Title: ADAR1 p110 interaction partners in human Flp-In T-REx 293 cells without interferon (rows 1–179 of 718)

ADAR1 converts adenosine to inosine in double-stranded RNA, which helps cells tell their own RNA from viral RNA and keeps innate immune sensors in check. The shorter p110 isoform is constitutively expressed and sits mainly in the nucleus and nucleolus. Strep II-tagged wild-type p110 was expressed in human Flp-In T-REx 293 cells, pulled down, and compared with pull-downs of Strep-tagged GFP from cells that were not treated with interferon.

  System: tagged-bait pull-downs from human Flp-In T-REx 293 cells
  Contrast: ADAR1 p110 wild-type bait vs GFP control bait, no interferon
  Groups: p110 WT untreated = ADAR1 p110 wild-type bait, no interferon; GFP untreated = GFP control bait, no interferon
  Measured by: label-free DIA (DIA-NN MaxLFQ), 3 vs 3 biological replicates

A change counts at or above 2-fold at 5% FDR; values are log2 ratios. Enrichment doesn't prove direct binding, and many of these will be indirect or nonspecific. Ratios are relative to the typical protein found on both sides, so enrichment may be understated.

Of 2219 proteins tested, 718 were enriched.

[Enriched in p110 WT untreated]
  EBNA1BP2 [+9.5, 3/3 agree]
  PWP1 [+9.1, 3/3 agree]
  DHX30 [+8.2, 3/3 agree]
  BRIX1 [+8.2, 3/3 agree]
  RPL6 [+8.1, 3/3 agree]
  RPL7A [+8.0, 3/3 agree]
  RPL15 [+8.0, 3/3 agree]
  RPL13A [+8.0, 3/3 agree]
  RPL18 [+8.0, 3/3 agree]
  RPL7 [+7.9, 3/3 agree]
  RPL21 [+7.8, 3/3 agree]
  GTPBP4 [+7.8, 3/3 agree]
  RPL36 [+7.8, 3/3 agree]
  RPL14 [+7.8, 3/3 agree]
  RPL4 [+7.8, 3/3 agree]
  RPL29 [+7.8, 3/3 agree]
  RPL18A [+7.8, 3/3 agree]
  RPL3 [+7.7, 3/3 agree]
  RPL8 [+7.7, 3/3 agree]
  RPLP0 [+7.6, 3/3 agree]
  DDX21 [+7.6, 3/3 agree]
  EXOSC2 [+7.6, 3/3 agree]
  RPL10A [+7.5, 3/3 agree]
  RPLP2 [+7.4, 3/3 agree]
  FMR1 [+7.3, 3/3 agree]
  RPL32 [+7.3, 3/3 agree]
  FXR1 [+7.3, 3/3 agree]
  RPL5 [+7.2, 3/3 agree]
  STAU1 [+7.1, 3/3 agree]
  NOP2 [+7.0, 3/3 agree]
  RPS8 [+6.9, 3/3 agree]
  SRSF6 [+6.9, 3/3 agree]
  RACGAP1 [+6.8, 3/3 agree]
  RPL28 [+6.7, 3/3 agree]
  RPL35A [+6.7, 3/3 agree]
  HNRNPM [+6.6, 3/3 agree]
  MRTO4 [+6.6, 3/3 agree]
  ILF3 [+6.5, 3/3 agree]
  RPL12 [+6.5, 3/3 agree]
  IGF2BP1 [+6.5, 3/3 agree]
  DDX54 [+6.4, 3/3 agree]
  SRPK1 [+6.4, 3/3 agree]
  RPL34 [+6.4, 3/3 agree]
  NUSAP1 [+6.3, 3/3 agree]
  RPS6 [+6.3, 3/3 agree]
  NCL [+6.2, 3/3 agree]
  FXR2 [+6.2, 3/3 agree]
  EXOSC8 [+6.2, 3/3 agree]
  SRSF1 [+6.2, 3/3 agree]
  GTPBP1 [+6.2, 3/3 agree]
  RBM10 [+6.1, 3/3 agree]
  IGF2BP3 [+6.1, 3/3 agree]
  MYBBP1A [+6.1, 3/3 agree]
  SRSF2 [+6.0, 3/3 agree]
  ILF2 [+5.9, 3/3 agree]
  RPL13 [+5.9, 3/3 agree]
  SRRM1 [+5.9, 3/3 agree]
  NSA2 [+5.9, 3/3 agree]
  SRSF10 [+5.9, 3/3 agree]
  RRP1B [+5.9, 3/3 agree]
  HNRNPR [+5.8, 3/3 agree]
  SRSF7 [+5.7, 3/3 agree]
  ZFP91 [+5.7, 3/3 agree]
  LARP1B/LARP1 [+5.7, 3/3 agree]
  RPL27 [+5.7, 3/3 agree]
  SRSF3 [+5.6, 3/3 agree]
  DDX18 [+5.6, 3/3 agree]
  PELP1 [+5.6, 3/3 agree]
  MATR3 [+5.5, 3/3 agree]
  EXOSC9 [+5.5, 3/3 agree]
  RSL1D1 [+5.5, 3/3 agree]
  RPL27A [+5.5, 3/3 agree]
  SMC1A [+5.4, 3/3 agree]
  EXOSC6 [+5.4, 3/3 agree]
  MSI2 [+5.4, 3/3 agree]
  NOP58 [+5.4, 3/3 agree]
  SRSF9 [+5.4, 3/3 agree]
  WDR5 [+5.3, 3/3 agree]
  RRP7A [+5.3, 3/3 agree]
  SMC3 [+5.2, 3/3 agree]
  RRP12 [+5.2, 3/3 agree]
  RPS3A [+5.2, 3/3 agree]
  MTREX [+5.2, 3/3 agree]
  SAP30BP [+5.1, 3/3 agree]
  HNRNPUL1 [+5.0, 3/3 agree]
  PURA [+5.0, 3/3 agree]
  RRP1 [+4.9, 3/3 agree]
  NOP56 [+4.9, 3/3 agree]
  DHX9 [+4.8, 3/3 agree]

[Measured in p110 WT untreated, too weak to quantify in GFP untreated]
  ADAR [3/3 replicates]
  MRPL11 [3/3 replicates]
  DDX50 [3/3 replicates]
  RBM34 [3/3 replicates]
  SRSF5 [3/3 replicates]
  NOL6 [3/3 replicates]
  HERC5 [3/3 replicates]
  NIP7 [3/3 replicates]
  RIOX1 [3/3 replicates]
  RRS1 [3/3 replicates]
  WDR36 [3/3 replicates]
  PDCD11 [3/3 replicates]
  HJURP [3/3 replicates]
  LLPH [3/3 replicates]
  MYEF2 [3/3 replicates]
  NVL [3/3 replicates]
  KIF23 [3/3 replicates]
  GNL2 [3/3 replicates]
  USP36 [3/3 replicates]
  UTP18 [3/3 replicates]
  EXOSC7 [3/3 replicates]
  RRP8 [3/3 replicates]
  MKI67 [3/3 replicates]
  EXOSC5 [3/3 replicates]
  NOM1 [3/3 replicates]
  PWP2 [3/3 replicates]
  CENPV [3/3 replicates]
  EXOSC3 [3/3 replicates]
  DDX31 [3/3 replicates]
  RBM15 [3/3 replicates]
  REXO4 [3/3 replicates]
  GPATCH4 [3/3 replicates]
  WDR3 [3/3 replicates]
  RPF2 [3/3 replicates]
  CEBPZ [3/3 replicates]
  AFG2A [3/3 replicates]
  DHX33 [3/3 replicates]
  MOV10 [3/3 replicates]
  TBL3 [3/3 replicates]
  BUD13 [3/3 replicates]
  YTHDC2 [3/3 replicates]
  SUPT16H [3/3 replicates]
  MRPS16 [3/3 replicates]
  ACIN1 [3/3 replicates]
  DDX51 [3/3 replicates]
  RFC1 [3/3 replicates]
  TRIM26 [3/3 replicates]
  PPAN [3/3 replicates]
  RBMX2 [3/3 replicates]
  PUM3 [3/3 replicates]
  PRKRA [3/3 replicates]
  POLRMT [3/3 replicates]
  URB1 [3/3 replicates]
  ZCCHC8 [3/3 replicates]
  SRPK2 [3/3 replicates]
  UTP15 [3/3 replicates]
  STRBP [3/3 replicates]
  MPHOSPH6 [3/3 replicates]
  NGDN [3/3 replicates]
  ISG20L2 [3/3 replicates]
  NUFIP1 [3/3 replicates]
  NOL7 [3/3 replicates]
  ZC3H18 [3/3 replicates]
  ZCCHC4 [3/3 replicates]
  NOC2L [3/3 replicates]
  KRI1 [3/3 replicates]
  MAP7D1 [3/3 replicates]
  ASCC3 [3/3 replicates]
  ASCC2 [3/3 replicates]
  RBM19 [3/3 replicates]
  URB2 [3/3 replicates]
  NOL10 [3/3 replicates]
  RRP9 [3/3 replicates]
  SF3B6 [3/3 replicates]
  STAU2 [3/3 replicates]
  MEAF6 [3/3 replicates]
  BLM [3/3 replicates]
  NOL8 [3/3 replicates]
  DHX57 [3/3 replicates]
  AFG2B [3/3 replicates]
  MRPL23 [3/3 replicates]
  SUGP2 [3/3 replicates]
  ARID2 [3/3 replicates]
  MRM3 [3/3 replicates]
  ZNF512B [3/3 replicates]
  RBM5 [3/3 replicates]
  MEPCE [3/3 replicates]
  SPON1 [3/3 replicates]
  PHF8 [3/3 replicates]
  AATF [3/3 replicates]

Proteins of the large ribosomal subunit dominate the enriched set, along with nucleolar ribosome-biogenesis factors such as EBNA1BP2, PWP1, BRIX1, GTPBP4 and DDX21, which fits the nucleolar location of p110. Other RNA-binding proteins including STAU1, DHX30, FMR1 and FXR1 are also strongly enriched. Many of these associations may be bridged by RNA rather than reflect direct protein contacts.